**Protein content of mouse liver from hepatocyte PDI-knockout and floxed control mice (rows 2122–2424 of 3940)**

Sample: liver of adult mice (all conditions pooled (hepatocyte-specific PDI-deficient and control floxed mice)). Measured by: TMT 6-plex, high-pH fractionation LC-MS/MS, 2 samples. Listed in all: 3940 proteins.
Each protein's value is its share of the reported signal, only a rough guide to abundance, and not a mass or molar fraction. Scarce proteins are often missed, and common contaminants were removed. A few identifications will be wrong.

2122. Ndufaf1, Complex I intermediate-associated protein 30, mitochondrial | 100 ppm
2123. Alkbh3, Alpha-ketoglutarate-dependent dioxygenase alkB homolog 3 | 100 ppm
2124. Cryzl2, Quinone oxidoreductase-like protein 2 | 100 ppm
2125. Rab35, Ras-related protein Rab-35 | 100 ppm
2126. Stom, Stomatin | 100 ppm
2127. Setd3, Actin-histidine N-methyltransferase | 100 ppm
2128. Ido2, Indoleamine 2,3-dioxygenase 2 | 100 ppm
2129. Tpm1, Tropomyosin alpha-1 chain | 100 ppm
2130. Thbs1, Thrombospondin-1 | 100 ppm
2131. Creg1, Protein CREG1 | 100 ppm
2132. Nr3c1, Glucocorticoid receptor | 100 ppm
2133. Itpr1, Inositol 1,4,5-trisphosphate-gated calcium channel ITPR1 | 100 ppm
2134. Dnajb4, DnaJ homolog subfamily B member 4 | 100 ppm
2135. Ndrg1, Protein NDRG1 | 100 ppm
2136. Arhgef10l, Rho guanine nucleotide exchange factor 10-like protein | 100 ppm
2137. Ociad1, OCIA domain-containing protein 1 | 100 ppm
2138. Tmem30a, Cell cycle control protein 50A | 100 ppm
2139. Nudcd2, NudC domain-containing protein 2 | 100 ppm
2140. Ik, Protein Red | 100 ppm
2141. Nop58, Nucleolar protein 58 | 100 ppm
2142. Gas2, Growth arrest-specific protein 2 | 100 ppm
2143. Eif1/Eif1b, Eukaryotic translation initiation factor 1 | 100 ppm
2144. Mrpl24, Large ribosomal subunit protein uL24m | 100 ppm
2145. Slc29a1, Equilibrative nucleoside transporter 1 | 100 ppm
2146. Abcb10, ATP-binding cassette sub-family B member 10, mitochondrial | 100 ppm
2147. Thop1, Thimet oligopeptidase | 100 ppm
2148. Stx7, Syntaxin-7 | 100 ppm
2149. Slc16a7, Monocarboxylate transporter 2 | 100 ppm
2150. Gorasp2, Golgi reassembly-stacking protein 2 | 100 ppm
2151. Gabarapl2, Gamma-aminobutyric acid receptor-associated protein-like 2 | 100 ppm
2152. Rpl21, Large ribosomal subunit protein eL21 | 100 ppm
2153. Tecr, Very-long-chain enoyl-CoA reductase | 100 ppm
2154. Rcc2, Protein RCC2 | 100 ppm
2155. Siae, Sialate O-acetylesterase | 100 ppm
2156. Skp1, S-phase kinase-associated protein 1 | 100 ppm
2157. Tmsb4x, Thymosin beta-4 | 100 ppm
2158. Smap, Small acidic protein | 100 ppm
2159. Cisd2, CDGSH iron-sulfur domain-containing protein 2 | 100 ppm
2160. Dnajc1, DnaJ homolog subfamily C member 1 | 100 ppm
2161. Ndufa2, NADH dehydrogenase [ubiquinone] 1 alpha subcomplex subunit 2 | 100 ppm
2162. Itprid2, Protein ITPRID2 | 100 ppm
2163. Slc1a2, Excitatory amino acid transporter 2 | 100 ppm
2164. Chkb, Choline/ethanolamine kinase | 100 ppm
2165. Tpd52l2, Tumor protein D54 | 100 ppm
2166. Rap1a, Ras-related protein Rap-1A | 100 ppm
2167. Ptk2, Focal adhesion kinase 1 | 99 ppm
2168. Guk1, Guanylate kinase | 99 ppm
2169. Ubtf, Nucleolar transcription factor 1 | 99 ppm
2170. Cbx3, Chromobox protein homolog 3 | 99 ppm
2171. Acsf3, Malonate--CoA ligase ACSF3, mitochondrial | 99 ppm
2172. Nup62, Nuclear pore glycoprotein p62 | 99 ppm
2173. Akap13, A-kinase anchor protein 13 | 99 ppm
2174. Emc7, Endoplasmic reticulum membrane protein complex subunit 7 | 99 ppm
2175. Selenbp2, Selenium-binding protein 2 | 98 ppm
2176. Xrcc5, X-ray repair cross-complementing protein 5 | 98 ppm
2177. Acot7, Cytosolic acyl coenzyme A thioester hydrolase | 98 ppm
2178. Plekha6, Pleckstrin homology domain-containing family A member 6 | 98 ppm
2179. Cops6, COP9 signalosome complex subunit 6 | 97 ppm
2180. Sorbs3, Vinexin | 97 ppm
2181. Cdc40, Pre-mRNA-processing factor 17 | 97 ppm
2182. Snf8, Vacuolar-sorting protein SNF8 | 97 ppm
2183. Hacd2, Very-long-chain (3R)-3-hydroxyacyl-CoA dehydratase 2 | 97 ppm
2184. Gfm2, Ribosome-releasing factor 2, mitochondrial | 97 ppm
2185. Slc6a12, Sodium- and chloride-dependent betaine transporter | 97 ppm
2186. Rars2, Probable arginine--tRNA ligase, mitochondrial | 97 ppm
2187. Htra2, Serine protease HTRA2, mitochondrial | 97 ppm
2188. Poldip3, Polymerase delta-interacting protein 3 | 97 ppm
2189. Vma22, Vacuolar ATPase assembly protein VMA22 | 96 ppm
2190. Babam2, BRISC and BRCA1-A complex member 2 | 96 ppm
2191. Sympk, Symplekin | 96 ppm
2192. Ppt1, Palmitoyl-protein thioesterase 1 | 96 ppm
2193. Gapvd1, GTPase-activating protein and VPS9 domain-containing protein 1 | 96 ppm
2194. Cog5, Conserved oligomeric Golgi complex subunit 5 | 96 ppm
2195. Dapk1, Death-associated protein kinase 1 | 96 ppm
2196. Aup1, Lipid droplet-regulating VLDL assembly factor AUP1 | 96 ppm
2197. Cldn3, Claudin-3 | 96 ppm
2198. Rabep1, Rab GTPase-binding effector protein 1 | 96 ppm
2199. Ndufs7, NADH dehydrogenase [ubiquinone] iron-sulfur protein 7, mitochondrial | 96 ppm
2200. Tmlhe, Trimethyllysine dioxygenase, mitochondrial | 96 ppm
2201. Mecp2, Methyl-CpG-binding protein 2 | 96 ppm
2202. Cox17, Cytochrome c oxidase copper chaperone | 95 ppm
2203. Csnk2a1, Casein kinase II subunit alpha | 95 ppm
2204. Mtnd4, NADH-ubiquinone oxidoreductase chain 4 | 95 ppm
2205. Vps35l, VPS35 endosomal protein-sorting factor-like | 95 ppm
2206. Rps18, Small ribosomal subunit protein uS13 | 95 ppm
2207. Tmem38b, Trimeric intracellular cation channel type B | 95 ppm
2208. Zc3h15, Zinc finger CCCH domain-containing protein 15 | 95 ppm
2209. Fam83h, Protein FAM83H | 95 ppm
2210. Znf326, DBIRD complex subunit ZNF326 | 95 ppm
2211. Niban1, Protein Niban 1 | 95 ppm
2212. Prrc2a, Protein PRRC2A | 95 ppm
2213. Rbm25, RNA-binding protein 25 | 95 ppm
2214. Tom1, Target of Myb1 membrane trafficking protein | 95 ppm
2215. Nap1l1, Nucleosome assembly protein 1-like 1 | 95 ppm
2216. Rab3gap2, Rab3 GTPase-activating protein non-catalytic subunit | 95 ppm
2217. Prpf4, U4/U6 small nuclear ribonucleoprotein Prp4 | 95 ppm
2218. Ampd2, AMP deaminase 2 | 95 ppm
2219. Cab39, Calcium-binding protein 39 | 95 ppm
2220. Sf3b6, Splicing factor 3B subunit 6 | 95 ppm
2221. Eif2d, Eukaryotic translation initiation factor 2D | 94 ppm
2222. Psmb3, Proteasome subunit beta type-3 | 94 ppm
2223. Psme4, Proteasome activator complex subunit 4 | 94 ppm
2224. Fkbp11, Peptidyl-prolyl cis-trans isomerase FKBP11 | 94 ppm
2225. Dnajb12, DnaJ homolog subfamily B member 12 | 94 ppm
2226. Rnf149, E3 ubiquitin-protein ligase RNF149 | 94 ppm
2227. Rdh14, Retinol dehydrogenase 14 | 94 ppm
2228. Nanp, N-acylneuraminate-9-phosphatase | 94 ppm
2229. Fads2, Acyl-CoA 6-desaturase | 94 ppm
2230. Dusp23, Dual specificity protein phosphatase 23 | 94 ppm
2231. Gch1, GTP cyclohydrolase 1 | 94 ppm
2232. Hmgn5, High mobility group nucleosome-binding domain-containing protein 5 | 94 ppm
2233. Xrn1, 5'-3' exoribonuclease 1 | 93 ppm
2234. Arap1, Arf-GAP with Rho-GAP domain, ANK repeat and PH domain-containing protein 1 | 93 ppm
2235. Usp7, Ubiquitin carboxyl-terminal hydrolase 7 | 93 ppm
2236. Apoa5, Apolipoprotein A-V | 93 ppm
2237. Prorsd1, Prolyl-tRNA synthetase associated domain-containing protein 1 | 93 ppm
2238. Golga2, Golgin subfamily A member 2 | 93 ppm
2239. Spag9, C-Jun-amino-terminal kinase-interacting protein 4 | 93 ppm
2240. Chd4, Chromodomain-helicase-DNA-binding protein 4 | 93 ppm
2241. Nae1, NEDD8-activating enzyme E1 regulatory subunit | 93 ppm
2242. Emc10, ER membrane protein complex subunit 10 | 93 ppm
2243. Mrps34, Small ribosomal subunit protein mS34 | 93 ppm
2244. Psmd10, 26S proteasome non-ATPase regulatory subunit 10 | 93 ppm
2245. Dap, Death-associated protein 1 | 93 ppm
2246. Rtn4, Reticulon-4 | 93 ppm
2247. Gfi1, Zinc finger protein Gfi-1 | 92 ppm
2248. Trappc3, Trafficking protein particle complex subunit 3 | 92 ppm
2249. Mrpl37, Large ribosomal subunit protein mL37 | 92 ppm
2250. Babam1, BRISC and BRCA1-A complex member 1 | 92 ppm
2251. Dhx36, ATP-dependent DNA/RNA helicase DHX36 | 92 ppm
2252. Ckb, Creatine kinase B-type | 92 ppm
2253. Cd302, CD302 antigen | 92 ppm
2254. Slc3a2, Amino acid transporter heavy chain SLC3A2 | 92 ppm
2255. Bsdc1, BSD domain-containing protein 1 | 92 ppm
2256. Cdkn2aip, CDKN2A-interacting protein | 92 ppm
2257. Znf330, Zinc finger protein 330 | 92 ppm
2258. Tiprl, TIP41-like protein | 91 ppm
2259. Ate1, Arginyl-tRNA--protein transferase 1 | 91 ppm
2260. Atp1b3, Sodium/potassium-transporting ATPase subunit beta-3 | 91 ppm
2261. Dnajb7/Dnajb6, DnaJ homolog subfamily B member 7 | 91 ppm
2262. Galnt1, Polypeptide N-acetylgalactosaminyltransferase 1 | 91 ppm
2263. Atp2b1/Atp2b2, Plasma membrane calcium-transporting ATPase 1 | 91 ppm
2264. Nup214, Nuclear pore complex protein Nup214 | 91 ppm
2265. Alg9, Alpha-1,2-mannosyltransferase ALG9 | 90 ppm
2266. Tcof1, Treacle protein | 90 ppm
2267. Nnmt, Nicotinamide N-methyltransferase | 90 ppm
2268. Mif, Macrophage migration inhibitory factor | 90 ppm
2269. Ptprd, Receptor-type tyrosine-protein phosphatase delta | 90 ppm
2270. Sdc4, Syndecan-4 | 90 ppm
2271. Rasip1, Ras-interacting protein 1 | 90 ppm
2272. Cyp39a1, 24-hydroxycholesterol 7-alpha-hydroxylase | 90 ppm
2273. Bpgm, Bisphosphoglycerate mutase | 90 ppm
2274. Psmb10, Proteasome subunit beta type-10 | 90 ppm
2275. Pbdc1, Protein PBDC1 | 90 ppm
2276. Ube4b, Ubiquitin conjugation factor E4 B | 90 ppm
2277. Dmd, Dystrophin | 90 ppm
2278. Tbcd, Tubulin-specific chaperone D | 90 ppm
2279. Ap3m1, AP-3 complex subunit mu-1 | 90 ppm
2280. Pnkd, Probable thioesterase PNKD | 90 ppm
2281. Sgta, Small glutamine-rich tetratricopeptide repeat-containing protein alpha | 90 ppm
2282. Eif2b1, Translation initiation factor eIF2B subunit alpha | 90 ppm
2283. Atp6v0a1, V-type proton ATPase 116 kDa subunit a 1 | 90 ppm
2284. Nudt4/Nudt11/Nudt10, Diphosphoinositol polyphosphate phosphohydrolase 2 | 90 ppm
2285. Mrps17, Small ribosomal subunit protein uS17m | 90 ppm
2286. Hdhd2, Haloacid dehalogenase-like hydrolase domain-containing protein 2 | 90 ppm
2287. Mpi, Mannose-6-phosphate isomerase | 90 ppm
2288. Rpl19, Large ribosomal subunit protein eL19 | 90 ppm
2289. Gprin3, G protein-regulated inducer of neurite outgrowth 3 | 89 ppm
2290. Esrp2, Epithelial splicing regulatory protein 2 | 89 ppm
2291. C1rl, Complement C1r subcomponent-like protein | 89 ppm
2292. Gtpbp1, GTP-binding protein 1 | 89 ppm
2293. Tmf1, TATA element modulatory factor | 89 ppm
2294. Ccdc6, Coiled-coil domain-containing protein 6 | 89 ppm
2295. Copg2, Coatomer subunit gamma-2 | 89 ppm
2296. Ncf2, Neutrophil cytosol factor 2 | 89 ppm
2297. Ugt3a1, UDP-glucuronosyltransferase 3A1 | 89 ppm
2298. Npepl1, Probable aminopeptidase NPEPL1 | 89 ppm
2299. Tsnax, Translin-associated protein X | 89 ppm
2300. Hspb1, Heat shock protein beta-1 | 89 ppm
2301. Ube2i, SUMO-conjugating enzyme UBC9 | 88 ppm
2302. Afg3l1, Mitochondrial inner membrane m-AAA protease component AFG3L1 | 88 ppm
2303. Itpa, Inosine triphosphate pyrophosphatase | 88 ppm
2304. Hspa13, Heat shock 70 kDa protein 13 | 88 ppm
2305. Mup3, Major urinary protein 3 | 88 ppm
2306. Sumo3, Small ubiquitin-related modifier 3 | 88 ppm
2307. Selenof, Selenoprotein F | 88 ppm
2308. Mri1, Methylthioribose-1-phosphate isomerase | 88 ppm
2309. Smarcb1, SWI/SNF-related matrix-associated actin-dependent regulator of chromatin subfamily B member 1 | 88 ppm
2310. Ado, 2-aminoethanethiol dioxygenase | 88 ppm
2311. Ddx19a, ATP-dependent RNA helicase DDX19A | 88 ppm
2312. Cxadr, Coxsackievirus and adenovirus receptor homolog | 88 ppm
2313. Cog1, Conserved oligomeric Golgi complex subunit 1 | 87 ppm
2314. Akap8, A-kinase anchor protein 8 | 87 ppm
2315. Cdk6, Cyclin-dependent kinase 6 | 87 ppm
2316. Rbm47, RNA-binding protein 47 | 87 ppm
2317. Nop16, Nucleolar protein 16 | 87 ppm
2318. Cnpy3, Protein canopy homolog 3 | 87 ppm
2319. Atp6v1f, V-type proton ATPase subunit F | 87 ppm
2320. Ppp1r10, Serine/threonine-protein phosphatase 1 regulatory subunit 10 | 87 ppm
2321. Thrsp, Thyroid hormone-inducible hepatic protein | 87 ppm
2322. Arl3, ADP-ribosylation factor-like protein 3 | 87 ppm
2323. Sult1b1, Sulfotransferase 1B1 | 87 ppm
2324. Idnk, Probable gluconokinase | 87 ppm
2325. Thyn1, Thymocyte nuclear protein 1 | 87 ppm
2326. Plbd1, Phospholipase B-like 1 | 87 ppm
2327. Supt16h, FACT complex subunit SPT16 | 87 ppm
2328. Ube2d2, Ubiquitin-conjugating enzyme E2 D2 | 87 ppm
2329. Dek, Protein DEK | 86 ppm
2330. Lamc1, Laminin subunit gamma-1 | 86 ppm
2331. Pcna, Proliferating cell nuclear antigen | 86 ppm
2332. Nudt16, U8 snoRNA-decapping enzyme | 86 ppm
2333. Gga1, ADP-ribosylation factor-binding protein GGA1 | 86 ppm
2334. Rer1, Protein RER1 | 86 ppm
2335. Esyt2, Extended synaptotagmin-2 | 86 ppm
2336. Apom, Apolipoprotein M | 86 ppm
2337. Cask, Peripheral plasma membrane protein CASK | 86 ppm
2338. Man1a1, Mannosyl-oligosaccharide 1,2-alpha-mannosidase IA | 86 ppm
2339. Mt1, Metallothionein-1 | 86 ppm
2340. Inhca, Inhibitor of carbonic anhydrase | 86 ppm
2341. Saraf, Store-operated calcium entry-associated regulatory factor | 86 ppm
2342. Usp10, Ubiquitin carboxyl-terminal hydrolase 10 | 86 ppm
2343. Ptprf, Receptor-type tyrosine-protein phosphatase F | 86 ppm
2344. Mrpl58, Large ribosomal subunit protein mL62 | 86 ppm
2345. Reps1, RalBP1-associated Eps domain-containing protein 1 | 86 ppm
2346. Camk2d, Calcium/calmodulin-dependent protein kinase type II subunit delta | 86 ppm
2347. Q6PIU9, Uncharacterized protein FLJ45252 homolog | 86 ppm
2348. Thoc1, THO complex subunit 1 | 86 ppm
2349. Ints7, Integrator complex subunit 7 | 86 ppm
2350. Mrps5, Small ribosomal subunit protein uS5m | 85 ppm
2351. Rpl34, Large ribosomal subunit protein eL34 | 85 ppm
2352. Exoc1, Exocyst complex component 1 | 85 ppm
2353. Nags, N-acetylglutamate synthase, mitochondrial | 85 ppm
2354. Dhx30, ATP-dependent RNA helicase DHX30 | 85 ppm
2355. Kgd4, Alpha-ketoglutarate dehydrogenase component 4 | 85 ppm
2356. Bcas3, BCAS3 microtubule associated cell migration factor | 85 ppm
2357. Atpaf1, ATP synthase mitochondrial F1 complex assembly factor 1 | 85 ppm
2358. Ldlr, Low-density lipoprotein receptor | 85 ppm
2359. Snu13, NHP2-like protein 1 | 85 ppm
2360. Pex6, Peroxisomal ATPase PEX6 | 85 ppm
2361. Cpq, Carboxypeptidase Q | 85 ppm
2362. Pars2, Probable proline--tRNA ligase, mitochondrial | 85 ppm
2363. Ctbp1/Ctbp2, C-terminal-binding protein 1 | 85 ppm
2364. Nipsnap2, Protein NipSnap homolog 2 | 85 ppm
2365. Bola3, BolA-like protein 3 | 85 ppm
2366. Ttll12, Tubulin--tyrosine ligase-like protein 12 | 85 ppm
2367. Gpld1, Phosphatidylinositol-glycan-specific phospholipase D | 85 ppm
2368. Pdk1, [Pyruvate dehydrogenase (acetyl-transferring)] kinase isozyme 1, mitochondrial | 85 ppm
2369. Pkp4, Plakophilin-4 | 84 ppm
2370. Mtpn, Myotrophin | 84 ppm
2371. Upp2, Uridine phosphorylase 2 | 84 ppm
2372. Alas1, 5-aminolevulinate synthase, non-specific, mitochondrial | 84 ppm
2373. Ube4a, Ubiquitin conjugation factor E4 A | 84 ppm
2374. Adap2, Arf-GAP with dual PH domain-containing protein 2 | 84 ppm
2375. Dpy19l1, Protein C-mannosyl-transferase DPY19L1 | 84 ppm
2376. Tbc1d9b, TBC1 domain family member 9B | 84 ppm
2377. Pdcd4, Programmed cell death protein 4 | 84 ppm
2378. Clu, Clusterin | 84 ppm
2379. Sh3bgrl2, SH3 domain-binding glutamic acid-rich-like protein 2 | 84 ppm
2380. Atp5mk, ATP synthase F(0) complex subunit k, mitochondrial | 84 ppm
2381. Use1, Vesicle transport protein USE1 | 84 ppm
2382. Ppig, Peptidyl-prolyl cis-trans isomerase G | 84 ppm
2383. Rab12, Ras-related protein Rab-12 | 84 ppm
2384. Rapgef4, Rap guanine nucleotide exchange factor 4 | 84 ppm
2385. Idh3g, Isocitrate dehydrogenase [NAD] subunit gamma 1, mitochondrial | 84 ppm
2386. Sult3a1, Amine sulfotransferase | 83 ppm
2387. Sco1, Protein SCO1 homolog, mitochondrial | 83 ppm
2388. Ano10, Anoctamin-10 | 83 ppm
2389. P01878, Ig alpha chain C region | 83 ppm
2390. Tysnd1, Peroxisomal leader peptide-processing protease | 83 ppm
2391. Cdh2, Cadherin-2 | 83 ppm
2392. Gbp1, Guanylate-binding protein 1 | 83 ppm
2393. Prmt1, Protein arginine N-methyltransferase 1 | 83 ppm
2394. Mrps18a, Large ribosomal subunit protein mL66 | 83 ppm
2395. Rela, Transcription factor p65 | 83 ppm
2396. Snx27, Sorting nexin-27 | 83 ppm
2397. Ifi211, Interferon-activable protein 211 | 83 ppm
2398. Clic4, Chloride intracellular channel protein 4 | 83 ppm
2399. Htt, Huntingtin | 83 ppm
2400. Sart3, Spliceosome associated factor 3, U4/U6 recycling protein | 83 ppm
2401. Nudcd1, NudC domain-containing protein 1 | 83 ppm
2402. Slc25a42, Mitochondrial coenzyme A transporter SLC25A42 | 82 ppm
2403. Zdhhc5, Palmitoyltransferase ZDHHC5 | 82 ppm
2404. Slc67a1, Solute carrier family 22 member 18 | 82 ppm
2405. Pabpn1, Polyadenylate-binding protein 2 | 82 ppm
2406. Rab32, Ras-related protein Rab-32 | 82 ppm
2407. Sntb2, Beta-2-syntrophin | 82 ppm
2408. Rnf114, E3 ubiquitin-protein ligase RNF114 | 82 ppm
2409. Wasf2, Actin-binding protein WASF2 | 82 ppm
2410. Stxbp2, Syntaxin-binding protein 2 | 82 ppm
2411. Plbd2, Putative phospholipase B-like 2 | 82 ppm
2412. Bin1, Myc box-dependent-interacting protein 1 | 82 ppm
2413. Vamp7, Vesicle-associated membrane protein 7 | 82 ppm
2414. Scyl1, N-terminal kinase-like protein | 82 ppm
2415. Ptgs1, Prostaglandin G/H synthase 1 | 82 ppm
2416. Cr1l, Complement component receptor 1-like protein | 81 ppm
2417. Ikbkb, Inhibitor of nuclear factor kappa-B kinase subunit beta | 81 ppm
2418. Rwdd1, RWD domain-containing protein 1 | 81 ppm
2419. Magi1, Membrane-associated guanylate kinase, WW and PDZ domain-containing protein 1 | 81 ppm
2420. Actr1b, Beta-centractin | 81 ppm
2421. Fxn, Frataxin, mitochondrial | 81 ppm
2422. Fam210b, Protein FAM210B, mitochondrial | 81 ppm
2423. Gbp5, Guanylate-binding protein 5 | 81 ppm
2424. Hdgfl2, Hepatoma-derived growth factor-related protein 2 | 81 ppm